Title: LMXM_02_0450 – Voltage-dependent anion-selective channel in Leishmania mexicana

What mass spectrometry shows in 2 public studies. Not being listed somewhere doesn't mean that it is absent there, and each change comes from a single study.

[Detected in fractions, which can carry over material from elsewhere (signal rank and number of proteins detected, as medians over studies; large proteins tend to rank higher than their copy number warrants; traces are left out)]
* metacyclic promastigotes, flagella (Leishmania amazonensis with Leishmania mexicana with Leishmania infantum) — rank 500 of 9100 (1 study)

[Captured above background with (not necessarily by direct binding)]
* probe 1 pull-down vs DMSO no-probe control — live Leishmania mexicana promastigotes, streptavidin pull-down after click-chemistry labelling — 2.8× (n=2)
* probe 2 pull-down vs DMSO no-probe control — live Leishmania mexicana promastigotes, streptavidin pull-down after click-chemistry labelling — 3.3× (n=2)